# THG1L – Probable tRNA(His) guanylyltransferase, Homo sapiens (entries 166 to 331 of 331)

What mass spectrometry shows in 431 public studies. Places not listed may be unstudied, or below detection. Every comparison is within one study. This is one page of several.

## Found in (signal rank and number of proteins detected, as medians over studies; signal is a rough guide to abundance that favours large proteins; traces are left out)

jejunal enterocytes: #3500 of 6200 (1 study)
HT-1080 cells: #4100 of 8200 (3 studies, 2900 to 5300)
AGS cells: #3300 of 5300 (3 studies, 3100 to 3700)
Kasumi-1 cells: #3000 of 4500 (1 study)
U937 cells: #3600 of 6400 (3 studies, 2300 to 4500)
IMR-90 cells: #3900 of 7500 (1 study)
OCI-AML3 cells: #3000 of 4300 (1 study)
SD-1 cells: #3500 of 5700 (1 study)
U-87 MG cells: #3900 of 7400 (3 studies, 1200 to 5600)
IGROV1 cells: #3300 of 5200 (1 study)
KCNR cells: #4300 of 8700 (1 study)
GP2d cells: #3600 of 6200 (1 study)
hepatocytes: #3100 of 4500 (1 study)
lentoid bodies: #4300 of 8700 (1 study)
thoracic aorta: #3800 of 6800 (1 study)
Calu-3 cells (Homo sapiens with Severe acute respiratory syndrome coronavirus 2): #4000 of 7400 (3 studies, 3700 to 4800)
K029A cells: #3800 of 6600 (1 study)
liver metastasis: #3900 of 7000 (1 study)
LM2 cells: #4000 of 7400 (1 study)
MOLM-13 cells: #4100 of 7600 (2 studies, 4000 to 4200)
SH-SY5Y cells: #4400 of 8600 (8 studies, middle half 4100 to 4600)
AMO-1 cells: #3400 of 5300 (1 study)
HPAF-II cells: #3300 of 4900 (1 study)
skull: #3400 of 5100 (1 study)
MDA-MB-231 cells: #3800 of 6400 (13 studies, middle half 3400 to 4000)
OPM-2 cells: #4300 of 8100 (1 study)
prostate cancer organoids: #4000 of 7100 (1 study)
fibroblasts (Homo sapiens with Human betaherpesvirus 5): #4000 of 6900 (1 study)
LNCaP cells: #3900 of 6600 (3 studies, 3900 to 4900)
A549 cells (Homo sapiens with Influenza B virus): #3500 of 5300 (1 study)
PEO1 cells: #3800 of 6300 (1 study)
cancer cell lines: #4100 of 7300 (1 study)
embryonic stem cells: #4300 of 8100 (4 studies, 3800 to 4900)
iPSC-derived cardiomyocytes: #3800 of 6400 (4 studies, 1100 to 6000)
jejunal mucosa: #3900 of 6400 (1 study)
dermal fibroblasts: #3900 of 6400 (3 studies, 3700 to 4200)
neural progenitor cells: #4100 of 7300 (3 studies, 3700 to 5000)
Caco-2 cells (Homo sapiens with Severe acute respiratory syndrome coronavirus 2): #3500 of 5200 (3 studies, 3000 to 4600)
prefrontal cortex: #4500 of 8500 (1 study)
BT-474 cells: #3800 of 6100 (3 studies, 2500 to 5000)
HPAC cells: #3800 of 6100 (1 study)
SK-N-BE(2) cells: #4200 of 7600 (1 study)
fibroblasts (Homo sapiens with Murine respirovirus): #4200 of 7300 (1 study)
HepG2 cells: #4400 of 8000 (10 studies, middle half 3300 to 4800)
liver sinusoidal endothelial cells: #4100 of 6800 (1 study)
skin: #3600 of 5400 (1 study)
Calu-3 cells: #4200 of 7400 (2 studies, 3800 to 4700)
liver: #3800 of 5800 (2 studies, 3600 to 3900)
WM239A cells: #4200 of 7200 (1 study)
HMC3 cells: #4500 of 8100 (2 studies, 4300 to 4600)
RS4;11 cells: #3800 of 5800 (1 study)
colon organoids: #4300 of 7500 (1 study)
Jurkat cells: #4300 of 7500 (8 studies, middle half 4100 to 4900)
SIG-M5 cells: #3800 of 5800 (1 study)
EBC-1 cells: #4200 of 7100 (1 study)
testis: #3800 of 5700 (1 study)
osteoblasts: #4200 of 7100 (1 study)
Mast97 cells: #4700 of 8700 (1 study)
placenta barrier model: #4200 of 7000 (1 study)
glioblastoma cells: #4300 of 7200 (3 studies, 1400 to 4600)
luminal progenitor cells: #3800 of 5800 (1 study)
TEX cells: #4100 of 6800 (1 study)
metastatic pancreatic ductal adenocarcinoma tumor: #4200 of 7000 (1 study)
1BR3-hTERT cells: #4300 of 7400 (1 study)
A549-hACE2 cells: #4200 of 6700 (1 study)
A549-hACE2 cells (Homo sapiens with Severe acute respiratory syndrome coronavirus 2): #4200 of 6700 (1 study)
Huh7 cells (Homo sapiens with Severe acute respiratory syndrome coronavirus 2): #4400 of 7600 (1 study)
vertebra: #3800 of 5700 (1 study)
BJ-5ta cells: #4100 of 6400 (1 study)
THP-1 macrophages: #3800 of 5600 (3 studies, 3500 to 4800)
brain microvascular endothelial cells: #4100 of 6300 (2 studies, 2700 to 5400)
iPSC-derived neural cells: #4700 of 8300 (1 study)
Caco-2 cells: #4300 of 7100 (2 studies, 4000 to 4600)
foreskin fibroblasts: #4900 of 9000 (1 study)
microglia: #4400 of 7200 (1 study)
pancreatic neuroendocrine neoplasm: #4400 of 7000 (1 study)
MAST109 cells: #4900 of 8700 (1 study)
peripheral blood leukemia cells: #3900 of 5600 (1 study)
myocardium: #4000 of 6000 (1 study)
peripheral blood mononuclear cells: #4000 of 5900 (3 studies, 2600 to 4100)
synovial membrane: #4400 of 7000 (1 study)
mesenchymal stem cells: #4500 of 7500 (1 study)
SEM cells: #4700 of 8100 (1 study)
Huh7 cells: #4500 of 7500 (6 studies, 3600 to 6500)
colon cancer cells: #4100 of 6100 (1 study)
iPSC-derived microglia: #4300 of 6700 (2 studies, 4200 to 4500)
cardiac organoids: #4300 of 6600 (1 study)
skin fibroblasts: #4600 of 7300 (2 studies, 3500 to 5600)
KM12 cells: #4400 of 6700 (1 study)
EA.hy926 cells: #4700 of 7900 (2 studies, 4000 to 5500)
NB1 cells: #4900 of 8300 (2 studies, 4600 to 5200)
BT-20 cells: #4900 of 8100 (1 study)
THP-1 macrophages (Homo sapiens with Vaccinia virus): #4600 of 7200 (1 study)
breast tumor: #4500 of 6700 (1 study)
RCC4 cells: #4400 of 6300 (1 study)
HFFF-TERT fibroblasts (Homo sapiens with Human betaherpesvirus 5): #4800 of 7800 (1 study)
intestinal organoid monolayers (Homo sapiens with microbial community): #4400 of 6300 (1 study)
ovarian tumor: #5000 of 8100 (2 studies, 4700 to 5200)
induced neurons: #4600 of 6900 (2 studies, 4300 to 4800)
TT cells: #5000 of 8100 (1 study)
HFFF2 cells: #4600 of 6700 (1 study)
gastric cancer cell lines: #4900 of 7500 (1 study)
NALM-6 cells: #5200 of 8100 (1 study)
NCI-H929 cells: #5300 of 8500 (1 study)
pancreatic tumor: #5300 of 8200 (2 studies, 5200 to 5400)
prostate cancer cells: #5800 of 9600 (1 study)
JJN-3 cells: #5400 of 8400 (1 study)
iPSC-derived dopaminergic neurons: #5600 of 8800 (1 study)
iPSC-derived macrophages: #6200 of 9100 (1 study)

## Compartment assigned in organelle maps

mitochondrion: Flp-In 293 cells, HEK293 cells, iNeurons
cytosol, including cytoskeleton: HCC827 cells, NCI-H322 cells

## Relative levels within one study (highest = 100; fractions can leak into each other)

BT-549 cells 100, LCC2 cells 78, MCF7 cells 73, HCC1937 cells 70, down to HCC70 cells 55
SK-MEL-3 cells 100, A375 cells 89, RPMI-7951 cells 49, SK-MEL-1 cells 47, down to G-361 cells 24
MN-60 cells 100, TALL-104 cells 79, KOPN-8 cells 78, KARPAS-45 cells 77, down to RPMI-8402 cells 32
SK-N-AS cells 100, CAL-33 cells 85, HEK293T cells 64, Jurkat cells 50
HCT116 cells 100, U2OS cells 56, RPE1 cells 53, HEK293T cells 42
HLF cells 100, SNU-182 cells 94, HLE cells 86, SNU-387 cells 75, down to Huh7 cells 13
SK-MEL-2 cells 100, LPS141 cells 81, K562 cells 74, BLM cells 72, down to Jurkat cells 30
AsPC-1 cells 100, SW1990 cells 77, MIA PaCa-2 cells 54, HPAC cells 48, down to Panc 10.05 cells 32
K562 cells 100, U2OS cells 70, GAMG cells 58, HEK293 cells 55, down to Jurkat cells 7
PH5CH-LTm cells 100, PH5CM-LTb1 cells 85, HLF cells 79, SNU-182 cells 75, down to Huh7 cells 10
fractions of neural stem cells: cytosol 100, whole 83, nucleus 26
K562 cells 100, NOMO-1 cells 49, MOLM-16 cells 36
fractions of MDA-MB-231 cells: motile vesicles 100, small extracellular vesicles 87, blebbisomes 55, large extracellular vesicles 38

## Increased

human A549-ACE2 cells | tubercidin vs DMSO, SARS-CoV-2 infected | 2x (n=4)
human HCC827 lung adenocarcinoma cells | gefitinib-resistant HCC827/GR vs parental HCC827 | 1.7x (n=3)
human HEK293 cells | cycloheximide (100 µg/ml, 24 h) vs DMSO | 1.3x (n=3)
human HEK293 wild-type cells | hypoxia (1% O2, 1 week) vs normoxia (21% O2) | 1.8x (n=3)
human K029A melanoma cells | chronic BRAF-inhibitor resistant vs parental, both DMSO-treated | 2.3x (n=3)
NP-40-soluble proteins of human K562 cells | heat shock (0 h recovery) vs mock shock | 1.4x (n=3)
human LM3 hepatocellular carcinoma cells | MALAT1 knockdown vs negative control | 2.5x (n=3)
human MDA-MB-231 breast cancer cells | actinomycin D (18 h) vs untreated | 1.6x (n=5)
human MDA-MB-231 breast cancer cells | BMH-21 (18 h) vs untreated | 1.6x (n=5)
pancreatic cells differentiated in vitro from human embryonic stem cell line HUES8 | day 59 duct-like organoids vs day 13 pancreatic progenitors | 1.4x (n=3)
human SK-N-BE2 neuroblastoma cells expressing Cas9 | MPP8 knockout vs non-targeting control | quantified only in MPP8 knockout (n=3)
human SW1222 colorectal cancer cells | hypoxia vs normoxia, both at pH 7.4 | 2x (n=3)
PMA-differentiated human THP-1 macrophages | MVA infection (12 h) vs mock-infected (12 h) | 1.4x (n=2)
PMA-differentiated human THP-1 macrophages | MVA infection with cytosine arabinoside (12 h) vs mock-infected (12 h) | 1.4x (n=2)

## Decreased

human 1BR3-hTERT immortalized fibroblasts | 6 Gy irradiation (48 h) vs untreated, in PBRM1 knockout cells | 1.4x (n=2)
human 22Rv1 prostate cancer cells vs human RWPE-1 benign prostate epithelial cells | 22Rv1 prostate cancer cells vs benign RWPE-1 cells, both in MEM | 6.4x (n=3)
human ASC/TERT1 adipose-derived mesenchymal stem cells carrying a control shRNA vector | osteogenic induction for 14 days vs growth medium (day 0), control shRNA cells | 2x (n=3)
human CHLA-25 Ewing sarcoma cells with doxycycline-inducible EWSR1-ERG shRNA | doxycycline-induced EWSR1-ERG knockdown vs untreated | 2.5x (n=3)
embryoid bodies differentiated from human HS980 embryonic stem cells vs human HS980 embryonic stem cells | embryoid body differentiation vs undifferentiated stem cells | 1.4x (n=3)
human EW-3 Ewing sarcoma cells with doxycycline-inducible EWSR1-ERG shRNA | doxycycline-induced EWSR1-ERG knockdown vs untreated | 2.5x (n=3)
human HepG2 cells | simvastatin (25 µM, 48 h) vs vehicle control | quantified only in control (n=3, technical repeats)
H9 human embryonic stem cells differentiating into induced neurons by NGN2 induction | day 10 vs day 0 of neuronal differentiation | 1.3x (n=2)
H9 human embryonic stem cells differentiating into induced neurons by NGN2 induction | day 12 vs day 0 of neuronal differentiation | 1.3x (n=2)
human iPSC-derived cells carrying doxycycline-inducible NGN2, cultured feeder-free | day 7 of neuronal induction vs undifferentiated iPSCs | 1.7x (n=3)
human iPSC-derived cardiomyocytes | day 60 vs day 5 of maturation, wild type | quantified only in WT day 5 (n=3)
human iPSC-derived cardiomyocytes | day 60 vs day 5 of maturation, cTnC D65A mutant | 4x (n=3)
human Ff-I01 iPSCs differentiated into hepatocyte-like cells in 2D culture | day 7 of differentiation vs day 0 iPSCs | 1.7x (n=3)
human Ff-I01 iPSCs differentiated into hepatocyte-like cells in 2D culture | day 9 of differentiation vs day 0 iPSCs | 1.8x (n=3)
human Ff-I01 iPSCs differentiated into hepatocyte-like cells in 2D culture | day 11 of differentiation vs day 0 iPSCs | 2x (n=3)
human Ff-I01 iPSCs differentiated into hepatocyte-like cells in 2D culture | day 13 of differentiation vs day 0 iPSCs | 2x (n=3); this study has 2 more such comparisons
human LNCaP prostate cancer cells vs human RWPE-1 benign prostate epithelial cells | LNCaP prostate cancer cells vs benign RWPE-1 cells, both in MEM | 1.8x (n=3)
human ReNcell neural stem cells differentiated into neurons | day 8 vs day 0 of neuronal induction, 2D culture | 1.5x (n=2)
human ReNcell neural stem cells differentiated into neurons | day 18 vs day 0 of neuronal induction, 2D culture | 1.5x (n=2)
human SH-SY5Y neuroblastoma cells | retinoic acid then retinoic acid plus TPA in 3% FBS for 6 days vs undifferentiated | 1.9x (n=3)
human THP-1 cells | Semliki Forest virus infection vs mock | 1.7x (n=4)
human WI-38 fibroblast cells | aging vs control | 2.3x

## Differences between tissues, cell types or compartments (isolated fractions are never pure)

Homo sapiens | HCT116 vs HCT15 cells, both with BSA vehicle | 1.5x higher (n=6)
Homo sapiens | HepG2 cells vs PH5CH hepatocytes | 1.9x lower (n=3)
human neural stem cells | nucleus vs whole cell input | 3x lower (n=4)
human neural stem cells | nucleus vs cytosol | 3.7x lower (n=4)

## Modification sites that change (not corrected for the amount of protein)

K263 acetylation (Q9NWX6): human HAP1 cells | MS-275 (3 µM, 24 h) vs untreated | 1.3x lower (n=3)
K263 acetylation (Q9NWX6): human HAP1 cells | HDAC3 knockout with catalytically inactive HDAC3 vs wild type | 1.7x lower (n=3)